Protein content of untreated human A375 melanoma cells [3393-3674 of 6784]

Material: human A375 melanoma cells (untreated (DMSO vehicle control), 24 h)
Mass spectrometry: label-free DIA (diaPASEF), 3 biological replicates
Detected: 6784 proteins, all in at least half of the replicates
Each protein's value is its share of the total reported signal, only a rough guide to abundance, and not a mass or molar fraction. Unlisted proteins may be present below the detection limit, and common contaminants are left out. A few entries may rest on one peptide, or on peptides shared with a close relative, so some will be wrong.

CARS2 (Probable cysteine--tRNA ligase, mitochondrial): 39 ppm; PPP1R12C (Protein phosphatase 1 regulatory subunit 12C): 39 ppm; PDE1C (Dual specificity calcium/calmodulin-dependent 3',5'-cyclic nucleotide phosphodiesterase 1C): 39 ppm; IDI1 (Isopentenyl-diphosphate Delta-isomerase 1): 39 ppm; PROCR (Endothelial protein C receptor): 39 ppm; DYNLL1 (Dynein light chain 1, cytoplasmic): 39 ppm; FJX1 (Four-jointed box protein 1): 39 ppm; CYC1 (Cytochrome c1, heme protein, mitochondrial): 39 ppm; CFAP20 (Cilia- and flagella-associated protein 20): 39 ppm; TCF20 (Transcription factor 20): 38 ppm; S100A3 (Protein S100-A3): 38 ppm; FDXR (NADPH:adrenodoxin oxidoreductase, mitochondrial): 38 ppm; EDRF1 (Erythroid differentiation-related factor 1): 38 ppm; RIC8A (Chaperone Ric-8A): 38 ppm; DDX10 (Probable ATP-dependent RNA helicase DDX10): 38 ppm.
ARL15 (ADP-ribosylation factor-like protein 15): 38 ppm; DHX37 (Probable ATP-dependent RNA helicase DHX37): 38 ppm; RNF14 (E3 ubiquitin-protein ligase RNF14): 38 ppm; BIRC2 (Baculoviral IAP repeat-containing protein 2): 38 ppm; MED8 (Mediator of RNA polymerase II transcription subunit 8): 38 ppm; CDK5RAP3 (CDK5 regulatory subunit-associated protein 3): 38 ppm; AARS2 (Alanine--tRNA ligase, mitochondrial): 38 ppm; ACAD9 (Complex I assembly factor ACAD9, mitochondrial): 38 ppm; LRP8 (Low-density lipoprotein receptor-related protein 8): 38 ppm; ZNF143 (Zinc finger protein 143): 38 ppm; ARID2 (AT-rich interactive domain-containing protein 2): 38 ppm; PPP3CA (Protein phosphatase 3 catalytic subunit alpha): 38 ppm; SMN1 (Survival motor neuron protein): 38 ppm; PPIL4 (Peptidyl-prolyl cis-trans isomerase-like 4): 38 ppm; CCDC102A (Coiled-coil domain-containing protein 102A): 38 ppm.
SRBD1 (S1 RNA-binding domain-containing protein 1): 38 ppm; DAXX (Death domain-associated protein 6): 38 ppm; PTCD3 (Small ribosomal subunit protein mS39): 38 ppm; EXOC5 (Exocyst complex component 5): 38 ppm; MED19 (Mediator of RNA polymerase II transcription subunit 19): 38 ppm; MRPL13 (Large ribosomal subunit protein uL13m): 38 ppm; TTC4 (Tetratricopeptide repeat protein 4): 38 ppm; GNL3L (Guanine nucleotide-binding protein-like 3-like protein): 38 ppm; SAMHD1 (Deoxynucleoside triphosphate triphosphohydrolase SAMHD1): 38 ppm; ATRN (Attractin): 38 ppm; UBAC2 (Ubiquitin-associated domain-containing protein 2): 38 ppm; RNASET2 (Ribonuclease T2): 38 ppm; CGN (Cingulin): 38 ppm; SARM1 (NAD(+) hydrolase SARM1): 38 ppm; GPR107 (Protein GPR107): 38 ppm.
INO80C (INO80 complex subunit C): 38 ppm; TOR1A (Torsin-1A): 38 ppm; RAD50 (DNA repair protein RAD50): 38 ppm; FGF2 (Fibroblast growth factor 2): 38 ppm; PALS2 (Protein PALS2): 38 ppm; UHRF2 (E3 ubiquitin-protein ligase UHRF2): 38 ppm; KRT8 (Keratin, type II cytoskeletal 8): 38 ppm; TACO1 (Translational activator of cytochrome c oxidase 1): 38 ppm; FKBP5 (Peptidyl-prolyl cis-trans isomerase FKBP5): 38 ppm; ADGRA3 (Adhesion G protein-coupled receptor A3): 38 ppm; MAFG (Transcription factor MafG): 38 ppm; TAOK1 (Serine/threonine-protein kinase TAO1): 38 ppm; REV3L (DNA polymerase zeta catalytic subunit): 38 ppm, detected in 2 of 3; GBF1 (Golgi-specific brefeldin A-resistance guanine nucleotide exchange factor 1): 38 ppm; HIP1R (Huntingtin-interacting protein 1-related protein): 37 ppm.
RPL36AL (Ribosomal protein eL42-like): 37 ppm; GYS2 (Glycogen [starch] synthase, liver): 37 ppm, detected in 2 of 3; DCP1A (mRNA-decapping enzyme 1A): 37 ppm; EIF4E2 (Eukaryotic translation initiation factor 4E type 2): 37 ppm; NUDT1 (Oxidized purine nucleoside triphosphate hydrolase): 37 ppm; IRAK1 (Interleukin-1 receptor-associated kinase 1): 37 ppm; BUB1B (Mitotic checkpoint serine/threonine-protein kinase BUB1 beta): 37 ppm; HJURP (Holliday junction recognition protein): 37 ppm; NME2 (Nucleoside diphosphate kinase B): 37 ppm; FBRS (Probable fibrosin-1): 37 ppm; FGD1 (FYVE, RhoGEF and PH domain-containing protein 1): 37 ppm, detected in 2 of 3; TRIM44 (Tripartite motif-containing protein 44): 37 ppm; CLN5 (Bis(monoacylglycero)phosphate synthase CLN5): 37 ppm; VKORC1 (Vitamin K epoxide reductase complex subunit 1): 37 ppm; RASAL2 (Ras GTPase-activating protein nGAP): 37 ppm.
CEP290 (Centrosomal protein of 290 kDa): 37 ppm; COMMD4 (COMM domain-containing protein 4): 37 ppm; TOM1L1 (TOM1-like protein 1): 37 ppm; ABHD10 (Palmitoyl-protein thioesterase ABHD10, mitochondrial): 37 ppm; GATD1 (Glutamine amidotransferase-like class 1 domain-containing protein 1): 37 ppm; STX4 (Syntaxin-4): 37 ppm; IQGAP3 (Ras GTPase-activating-like protein IQGAP3): 37 ppm; RUNX1 (Runt-related transcription factor 1): 37 ppm; GPRIN1 (G protein-regulated inducer of neurite outgrowth 1): 37 ppm; CD9 (CD9 antigen): 37 ppm; PRPSAP2 (Phosphoribosyl pyrophosphate synthase-associated protein 2): 37 ppm; AFF4 (AF4/FMR2 family member 4): 37 ppm; LAMTOR2 (Ragulator complex protein LAMTOR2): 37 ppm; PLEKHF2 (Pleckstrin homology domain-containing family F member 2): 37 ppm; COG5 (Conserved oligomeric Golgi complex subunit 5): 37 ppm.
TMED8 (Protein TMED8): 37 ppm; WDFY3 (WD repeat and FYVE domain-containing protein 3): 37 ppm; TMEM126A (Transmembrane protein 126A): 37 ppm; ZNF148 (Zinc finger protein 148): 37 ppm; POLR2C (DNA-directed RNA polymerase II subunit RPB3): 37 ppm; NT5E (5'-nucleotidase): 37 ppm; GRHPR (Glyoxylate reductase/hydroxypyruvate reductase): 37 ppm; MSTO1 (Protein misato homolog 1): 37 ppm; CNTNAP1 (Contactin-associated protein 1): 37 ppm; PYGL (Glycogen phosphorylase, liver form): 37 ppm; HPF1 (Histone PARylation factor 1): 37 ppm; TANC1 (Protein TANC1): 37 ppm; GFPT2 (Glutamine--fructose-6-phosphate aminotransferase [isomerizing] 2): 37 ppm; PPP6C (Serine/threonine-protein phosphatase 6 catalytic subunit): 37 ppm; UIMC1 (BRCA1-A complex subunit RAP80): 37 ppm.
RDH11 (Retinol dehydrogenase 11): 37 ppm; HEXIM2 (Protein HEXIM2): 37 ppm; COG8 (Conserved oligomeric Golgi complex subunit 8): 37 ppm; PCK2 (Phosphoenolpyruvate carboxykinase [GTP], mitochondrial): 37 ppm; SPAST (Spastin): 37 ppm; EIF2AK2 (Interferon-induced, double-stranded RNA-activated protein kinase): 37 ppm; CFL2 (Cofilin-2): 37 ppm; IFT46 (Intraflagellar transport protein 46 homolog): 37 ppm; CHD1 (Chromodomain-helicase-DNA-binding protein 1): 37 ppm; DPYSL5 (Dihydropyrimidinase-related protein 5): 37 ppm; SERPINB8 (Serpin B8): 37 ppm; SIKE1 (Suppressor of IKBKE 1): 36 ppm; REPS1 (RalBP1-associated Eps domain-containing protein 1): 36 ppm; MIS12 (Protein MIS12 homolog): 36 ppm; TECPR2 (Tectonin beta-propeller repeat-containing protein 2): 36 ppm.
ANKZF1 (tRNA endonuclease ANKZF1): 36 ppm; ANLN (Anillin): 36 ppm; DUSP23 (Dual specificity protein phosphatase 23): 36 ppm; PATL1 (Protein PAT1 homolog 1): 36 ppm; SLC25A6 (ADP/ATP translocase 3): 36 ppm; SASH1 (SAM and SH3 domain-containing protein 1): 36 ppm; HARS2 (Histidine--tRNA ligase, mitochondrial): 36 ppm; TARBP1 (tRNA (guanosine(18)-2'-O)-methyltransferase TARBP1): 36 ppm; SARS2 (Serine--tRNA ligase, mitochondrial): 36 ppm; TFIP11 (Tuftelin-interacting protein 11): 36 ppm; STAG1 (Cohesin subunit SA-1): 36 ppm; DNAJC10 (DnaJ homolog subfamily C member 10): 36 ppm; MRPL45 (Large ribosomal subunit protein mL45): 36 ppm; TFCP2 (Alpha-globin transcription factor CP2): 36 ppm; PRNP (Major prion protein): 36 ppm.
UBE2O ((E3-independent) E2 ubiquitin-conjugating enzyme): 36 ppm; OSBPL10 (Oxysterol-binding protein-related protein 10): 36 ppm; SPRYD4 (SPRY domain-containing protein 4): 36 ppm; LNPK (Endoplasmic reticulum junction formation protein lunapark): 36 ppm; MAP9 (Microtubule-associated protein 9): 36 ppm; CBL (E3 ubiquitin-protein ligase CBL): 36 ppm; PSMC3IP (Homologous-pairing protein 2 homolog): 36 ppm; TRAPPC4 (Trafficking protein particle complex subunit 4): 36 ppm; TMEM214 (Transmembrane protein 214): 36 ppm; BTAF1 (TATA-binding protein-associated factor 172): 36 ppm; ZW10 (Centromere/kinetochore protein zw10 homolog): 36 ppm; SORBS1 (Sorbin and SH3 domain-containing protein 1): 36 ppm; CDKN2D (Cyclin-dependent kinase 4 inhibitor D): 36 ppm; GTF2H5 (General transcription factor IIH subunit 5): 36 ppm; MRPL37 (Large ribosomal subunit protein mL37): 36 ppm.
ZNF346 (Zinc finger protein 346): 36 ppm; SMARCB1 (SWI/SNF-related matrix-associated actin-dependent regulator of chromatin subfamily B member 1): 36 ppm; OGA (Protein O-GlcNAcase): 36 ppm; SEL1L (Protein sel-1 homolog 1): 36 ppm; TRMU (Mitochondrial tRNA-specific 2-thiouridylase 1): 36 ppm; IFT22 (Intraflagellar transport protein 22 homolog): 36 ppm; CMAS (N-acylneuraminate cytidylyltransferase): 36 ppm; TSR3 (18S rRNA aminocarboxypropyltransferase): 36 ppm; LGALS8 (Galectin-8): 36 ppm; EGFR (Epidermal growth factor receptor): 36 ppm; ARHGEF6 (Rho guanine nucleotide exchange factor 6): 36 ppm; WDR12 (Ribosome biogenesis protein WDR12): 36 ppm; CTNNB1 (Catenin beta-1): 36 ppm; SMG1 (Serine/threonine-protein kinase SMG1): 36 ppm; DSCC1 (Sister chromatid cohesion protein DCC1): 36 ppm.
POLR3D (DNA-directed RNA polymerase III subunit RPC4): 36 ppm; RANBP10 (Ran-binding protein 10): 36 ppm; MAGI3 (Membrane-associated guanylate kinase, WW and PDZ domain-containing protein 3): 36 ppm; KDM2A (Lysine-specific demethylase 2A): 36 ppm; PTPRF (Receptor-type tyrosine-protein phosphatase F): 36 ppm; DGCR8 (Microprocessor complex subunit DGCR8): 36 ppm; BMI1 (Polycomb complex protein BMI-1): 36 ppm; RFX5 (DNA-binding protein RFX5): 36 ppm; PKP3 (Plakophilin-3): 36 ppm; ECHDC1 (Ethylmalonyl-CoA decarboxylase): 36 ppm; DHODH (Dihydroorotate dehydrogenase (quinone), mitochondrial): 36 ppm; APOL2 (Apolipoprotein L2): 36 ppm; CASP6 (Caspase-6): 36 ppm; SMARCA2 (SWI/SNF-related matrix-associated actin-dependent regulator of chromatin subfamily A member 2): 36 ppm; AK6 (Adenylate kinase isoenzyme 6): 36 ppm.
CYB5A (Cytochrome b5): 36 ppm; PCCA (Propionyl-CoA carboxylase alpha chain, mitochondrial): 36 ppm; CYB5R1 (NADH-cytochrome b5 reductase 1): 35 ppm; PITHD1 (PITH domain-containing protein 1): 35 ppm; RPGR (X-linked retinitis pigmentosa GTPase regulator): 35 ppm; RDH14 (Retinol dehydrogenase 14): 35 ppm; PPIC (Peptidyl-prolyl cis-trans isomerase C): 35 ppm; LCMT2 (tRNA wybutosine-synthesizing protein 4): 35 ppm; RBM38 (RNA-binding protein 38): 35 ppm; POLR2F (DNA-directed RNA polymerases I, II, and III subunit RPABC2): 35 ppm; RBMS3 (RNA-binding motif, single-stranded-interacting protein 3): 35 ppm; PTPN23 (Tyrosine-protein phosphatase non-receptor type 23): 35 ppm; MAD2L1 (Mitotic spindle assembly checkpoint protein MAD2A): 35 ppm; EXOSC2 (Exosome complex component RRP4): 35 ppm; GBE1 (1,4-alpha-glucan-branching enzyme): 35 ppm.
NMD3 (60S ribosomal export protein NMD3): 35 ppm; MRPL19 (Large ribosomal subunit protein bL19m): 35 ppm; EMC7 (Endoplasmic reticulum membrane protein complex subunit 7): 35 ppm; ERGIC3 (Endoplasmic reticulum-Golgi intermediate compartment protein 3): 35 ppm; ATP2C1 (Calcium-transporting ATPase type 2C member 1): 35 ppm; C11orf54 (Ester hydrolase C11orf54): 35 ppm; EXOSC5 (Exosome complex component RRP46): 35 ppm; ELP3 (Elongator complex protein 3): 35 ppm; CCNT1 (Cyclin-T1): 35 ppm; SYNE3 (Nesprin-3): 35 ppm; RIPK1 (Receptor-interacting serine/threonine-protein kinase 1): 35 ppm; PUM2 (Pumilio homolog 2): 35 ppm; SEC24B (Protein transport protein Sec24B): 35 ppm; COG7 (Conserved oligomeric Golgi complex subunit 7): 35 ppm; NSUN5 (28S rRNA (cytosine-C(5))-methyltransferase): 35 ppm.
ZZZ3 (ZZ-type zinc finger-containing protein 3): 35 ppm; TXNDC15 (Thioredoxin domain-containing protein 15): 35 ppm; NOL11 (Nucleolar protein 11): 35 ppm; TIMM23 (Mitochondrial import inner membrane translocase subunit Tim23): 35 ppm; STAMBP (STAM-binding protein): 35 ppm; GTF2E2 (Transcription initiation factor IIE subunit beta): 35 ppm; NDUFS6 (NADH dehydrogenase [ubiquinone] iron-sulfur protein 6, mitochondrial): 35 ppm; ADIPOR1 (Adiponectin receptor protein 1): 35 ppm, detected in 2 of 3; DERA (Deoxyribose-phosphate aldolase): 35 ppm; ADPRS (ADP-ribosylhydrolase ARH3): 35 ppm; ZMYND8 (MYND-type zinc finger-containing chromatin reader ZMYND8): 35 ppm; TBC1D10B (TBC1 domain family member 10B): 35 ppm; COMMD10 (COMM domain-containing protein 10): 35 ppm; MFAP3 (Microfibril-associated glycoprotein 3): 35 ppm; MAPK14 (Mitogen-activated protein kinase 14): 35 ppm.
GPS2 (G protein pathway suppressor 2): 35 ppm; INTS3 (Integrator complex subunit 3): 35 ppm; CRYBG1 (Beta/gamma crystallin domain-containing protein 1): 35 ppm; PIGBOS1 (Protein PIGBOS1): 35 ppm; ATRX (Transcriptional regulator ATRX): 35 ppm; TUFT1 (Tuftelin): 35 ppm; PYGM (Glycogen phosphorylase, muscle form): 35 ppm; TSPAN6 (Tetraspanin-6): 35 ppm; BAZ1A (Bromodomain adjacent to zinc finger domain protein 1A): 35 ppm; HERC1 (Probable E3 ubiquitin-protein ligase HERC1): 35 ppm; DCTD (Deoxycytidylate deaminase): 35 ppm; TBL2 (Transducin beta-like protein 2): 35 ppm; SEZ6L2 (Seizure 6-like protein 2): 34 ppm; MFSD1 (Lysosomal dipeptide transporter MFSD1): 34 ppm; YTHDF2 (YTH domain-containing family protein 2): 34 ppm.
CELF1 (CUGBP Elav-like family member 1): 34 ppm; CIB1 (Calcium and integrin-binding protein 1): 34 ppm; MMP14 (Matrix metalloproteinase-14): 34 ppm; IGFBP7 (Insulin-like growth factor-binding protein 7): 34 ppm; EIF2B2 (Translation initiation factor eIF2B subunit beta): 34 ppm; MIDEAS (Mitotic deacetylase-associated SANT domain protein): 34 ppm; ESS2 (Splicing factor ESS-2 homolog): 34 ppm; COQ5 (2-methoxy-6-polyprenyl-1,4-benzoquinol methylase, mitochondrial): 34 ppm; KMT2A (Histone-lysine N-methyltransferase 2A): 34 ppm; UXT (Protein UXT): 34 ppm; ZNHIT1 (Zinc finger HIT domain-containing protein 1): 34 ppm; SPCS2 (Signal peptidase complex subunit 2): 34 ppm; ERAL1 (GTPase Era, mitochondrial): 34 ppm; ISG20L2 (Interferon-stimulated 20 kDa exonuclease-like 2): 34 ppm; TOR3A (Torsin-3A): 34 ppm.
SPRYD7 (SPRY domain-containing protein 7): 34 ppm; MRPL22 (Large ribosomal subunit protein uL22m): 34 ppm; OTUD4 (OTU domain-containing protein 4): 34 ppm; CBR3 (Carbonyl reductase [NADPH] 3): 34 ppm; ITSN1 (Intersectin-1): 34 ppm; RIPOR1 (Rho family-interacting cell polarization regulator 1): 34 ppm; EHBP1L1 (EH domain-binding protein 1-like protein 1): 34 ppm; EMC4 (ER membrane protein complex subunit 4): 34 ppm; MED22 (Mediator of RNA polymerase II transcription subunit 22): 34 ppm; FDX2 (Ferredoxin-2, mitochondrial): 34 ppm; CD59 (CD59 glycoprotein): 34 ppm; GALK1 (Galactokinase): 34 ppm; ARIH1 (E3 ubiquitin-protein ligase ARIH1): 34 ppm; POLR2I (DNA-directed RNA polymerase II subunit RPB9): 34 ppm; PARVA (Alpha-parvin): 34 ppm.
WDR44 (WD repeat-containing protein 44): 34 ppm; UBXN6 (UBX domain-containing protein 6): 34 ppm; MRPL27 (Large ribosomal subunit protein bL27m): 34 ppm; PVR (Poliovirus receptor): 34 ppm; DDX41 (Probable ATP-dependent RNA helicase DDX41): 34 ppm; CDC25B (M-phase inducer phosphatase 2): 34 ppm; SAAL1 (Protein SAAL1): 34 ppm; MYCBP2 (E3 ubiquitin-protein ligase MYCBP2): 34 ppm; CFAP298 (Cilia- and flagella-associated protein 298): 34 ppm; GMFB (Glia maturation factor beta): 34 ppm; EP400 (E1A-binding protein p400): 34 ppm; CNTROB (Centrobin): 34 ppm.